**DENN domain-containing protein 4B (Dennd4b), Mus musculus**

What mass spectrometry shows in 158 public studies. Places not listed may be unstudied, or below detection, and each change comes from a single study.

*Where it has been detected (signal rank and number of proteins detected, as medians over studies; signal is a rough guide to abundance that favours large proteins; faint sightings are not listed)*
* B cells [#1000 of 6800 (2 studies, 310 to 1700)]
* activated B cells [#1400 of 7800 (2 studies, 1300 to 1400)]
* induced regulatory T cells [#1000 of 3800 (1 study)]
* spleen B cells [#1300 of 5900 (2 studies, 1100 to 1500)]
* activated CD4+ T cells [#1200 of 4600 (2 studies)]
* MIN6 cells [#1900 of 8300 (1 study)]
* marginal zone B cells [#1500 of 4900 (1 study)]
* splenic marginal zone B cells [#1500 of 4900 (1 study)]
* dorsal root ganglion [#2200 of 8800 (2 studies, 1900 to 2500)]
* mast cells [#2200 of 6600 (1 study)]
* MutuDC cells [#2200 of 6400 (1 study)]
* sciatic nerve [#2300 of 7100 (2 studies, 780 to 3900)]
* Th17 cells [#2200 of 6000 (1 study)]
* alveolar macrophages [#1800 of 4000 (1 study)]
* preosteoclasts [#2300 of 5600 (1 study)]
* bone marrow inflammatory monocytes [#2500 of 6700 (1 study)]
* bone marrow neutrophils [#2000 of 4200 (1 study)]
* soleus muscle [#2200 of 4600 (2 studies, 1900 to 2400)]
* epididymal white adipose tissue [#2600 of 6700 (2 studies, 1900 to 3300)]
* bone marrow-derived macrophages [#2500 of 6200 (7 studies, 1300 to 3000)]
* spinal cord macrophages [#2900 of 8400 (1 study)]
* thalamus [#3100 of 8800 (1 study)]
* lung neutrophils [#2100 of 4200 (1 study)]
* γδT17 cells [#2600 of 6100 (1 study)]
* spleen [#2900 of 7400 (8 studies, middle half 2100 to 3400)]
* midbrain [#2400 of 5100 (1 study)]
* naive CD4+ T cells [#2200 of 4200 (2 studies, 2100 to 2200)]
* tibialis anterior muscle [#1800 of 3000 (1 study)]
* Th2 cells [#2900 of 7200 (2 studies, 2600 to 3200)]
* CD4+ T cells [#2900 of 7100 (5 studies, 2500 to 4600)]
* lymph node T cells [#3000 of 7000 (1 study)]
* hippocampus [#3000 of 6600 (7 studies, 1500 to 4200)]
* blood myeloid cells [#2800 of 6000 (1 study)]
* RAW264.7 cells [#3000 of 6200 (1 study)]
* cortical neurons [#3500 of 8600 (1 study)]
* olfactory bulb [#2300 of 3600 (1 study)]
* immortalized macrophages [#2700 of 4900 (1 study)]
* N9 microglia [#3100 of 6300 (1 study)]
* gonadal white adipocytes [#3500 of 7600 (1 study)]
* natural killer cells [#2800 of 4600 (1 study)]
* cytotoxic T cells [#3300 of 6700 (4 studies, 3200 to 3400)]
* immortalized bone marrow-derived macrophages [#2800 of 4800 (4 studies, 1400 to 3300)]
* E0771 cells [#3200 of 6000 (1 study)]
* striatum [#3600 of 7800 (3 studies, 2500 to 4800)]
* AML cells [#3100 of 5600 (1 study)]
* bone marrow monocytes [#2700 of 4200 (1 study)]
* naive CD8+ T cells [#2800 of 4300 (1 study)]
* T-cell blasts [#2700 of 4100 (1 study)]
* gastrocnemius muscle [#2800 of 4300 (2 studies, 2100 to 3600)]
* heart [#3300 of 6000 (3 studies, 2000 to 3400)]
* J774A.1 cells [#3400 of 5900 (1 study)]
* peritoneal exudate cells [#3100 of 4700 (1 study)]
* peritoneal macrophages [#3700 of 6800 (1 study)]
* bone marrow [#4000 of 7600 (2 studies, 3000 to 4900)]
* cultured microglia [#3800 of 7000 (1 study)]
* retina [#3700 of 6700 (2 studies, 3600 to 3800)]
* brain [#3700 of 6700 (16 studies, middle half 3400 to 4300)]
* quadriceps muscle [#3100 of 4700 (2 studies, 2500 to 3700)]
* T cells [#3600 of 6100 (3 studies, 1300 to 4200)]
* femur [#3600 of 6200 (1 study)]
* prefrontal cortex [#3700 of 6300 (2 studies, 3300 to 4100)]
* CD8+ T cells [#3900 of 6800 (9 studies, middle half 3600 to 4400)]
* ML-1 cells [#3900 of 7000 (1 study)]
* lung [#4600 of 9400 (2 studies, 3200 to 6100)]
* activated splenocytes [#3400 of 5000 (1 study)]
* cerebral cortex [#4000 of 7000 (5 studies, 2300 to 4500)]
* pelvis [#3900 of 6100 (1 study)]
* nucleus accumbens [#3700 of 5400 (1 study)]
* cortical astrocytes [#4100 of 6500 (1 study)]
* cerebellum [#4200 of 6900 (3 studies, 2300 to 4300)]
* hypothalamus [#4100 of 6700 (4 studies, 3800 to 4700)]
* thymus [#4500 of 7900 (2 studies, 4000 to 5000)]
* BV-2 cells [#4000 of 6200 (3 studies, 3600 to 4100)]
* splenic red pulp macrophages [#4100 of 6400 (1 study)]
* IMG microglial cells [#4600 of 7700 (2 studies, 4500 to 4700)]
* forearm bone [#4200 of 6400 (1 study)]
* liver sinusoidal endothelial cells [#4300 of 6500 (1 study)]
* kidney [#4800 of 8100 (2 studies, 2800 to 6700)]
* primary neurons [#5200 of 9200 (1 study)]
* testis [#5000 of 8400 (1 study)]
* hematopoietic progenitor cells [#4500 of 6600 (1 study)]
* spinal cord [#4600 of 6900 (1 study)]
* blood progenitor cells [#5100 of 8300 (1 study)]
* visceral adipose tissue [#5400 of 8700 (1 study)]
* hippocampal neurons [#5300 of 8000 (1 study)]
* subcutaneous adipose tissue [#5600 of 8700 (1 study)]
* liver [#5500 of 7800 (3 studies, 2700 to 6400)]

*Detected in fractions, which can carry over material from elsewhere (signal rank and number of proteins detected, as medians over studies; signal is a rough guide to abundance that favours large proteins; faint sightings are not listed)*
* bone marrow, cytoplasm [#2200 of 7300 (1 study)]
* cerebral cortex, synaptosomes [#2400 of 8100 (1 study)]
* cerebral cortex, synaptoneurosomes [#2500 of 8600 (1 study)]

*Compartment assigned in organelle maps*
* cytoplasm (UniProt gives Golgi) [liver]

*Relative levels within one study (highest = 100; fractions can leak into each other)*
* BV-2 cells 100, cultured microglia 99, microglia 36
* brain 100, liver 43, kidney 37
* dorsal root ganglion 100, dorsal spinal cord 19

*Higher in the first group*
* brain of C57BL/6J mice | 4 weeks vs 1 week of age | 1.9x (n=9)
* immortalized bone-marrow-derived macrophages from mice | transfected Kdo2-lipid A (1 ng/mL, 24 h) vs untreated | 2.4x (n=3)
* immortalized bone-marrow-derived macrophages from mice | Pam3CSK4 priming then transfected Kdo2-lipid A vs untreated | 1.6x (n=3)
* liver of mice | CDAHFD vs regular chow | 1.7x (n=6)
* liver of male C57BL/6 mice | CCl4 vs olive oil control | 1.4x (n=3)
* pancreas of mice | cerulein-induced acute pancreatitis vs sham | 1.6x (n=6)
* sorted male germ cells from mouse testis | round spermatids vs late diplotene spermatocytes | 4.2x (n=3)
* spleen of C57BL/6J mice | 4 weeks vs 1 week of age | 2.3x (n=10)

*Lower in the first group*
* splenic CD23+ B cells from mice, purified and stimulated in vitro | TLR9 ligand added vs none, in wild-type B cells stimulated with anti-IgM and anti-CD40 | 1.7x (n=4)
* splenic CD23+ B cells from mice, purified and stimulated in vitro | TLR9 ligand added vs none, in Rock1 knockout B cells stimulated with anti-IgM and anti-CD40 | 1.6x (n=4)
* back skin of adult mice | anti-IL-17RA antibody vs vehicle gel, both with imiquimod | 1.6x (n=6)

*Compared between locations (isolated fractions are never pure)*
* Mus musculus | dorsal spinal cord vs dorsal root ganglia | 5.1x lower (n=6)
* Mus musculus | kidney vs brain | 2.7x lower (n=2)
* Mus musculus | liver vs brain | 2.4x lower (n=2)
* Mus musculus | pDC vs cDC1 | 1.6x higher (n=4)
* Mus musculus T-cell blasts | TIS vs parental cell lysate | 2.7x higher (n=3)
* Mus musculus | thymus vs spleen | quantified only in spleen (n=3)

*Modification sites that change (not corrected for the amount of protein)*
* S732 phosphorylation (Q3U1Y4): mouse Ba/F3 pro-B cells expressing JAK2 | JAK2 V617F vs wild-type JAK2, both untreated | 2.2x lower (n=4)
* S732 phosphorylation (Q3U1Y4): mouse Ba/F3 pro-B cells expressing JAK2 | EPO vs untreated, wild-type JAK2 | 1.7x lower (n=4)
* S930 phosphorylation (Q3U1Y4): muscle bundles of mice | compound 258 (2 h) vs vehicle (2 h) | 2.4x lower (n=5)
* T1050 phosphorylation (Q3U1Y4): cortex of 4-6 week-old mice | TrkC D240A;D242A knock-in vs wild type | 1.4x higher (n=4)
* T1050 phosphorylation (Q3U1Y4): cultured hippocampal neurons from mouse embryos (DIV21) | high KCl (56 mM, 5 min) vs low KCl (5.6 mM, 5 min) | 1.9x lower (n=4)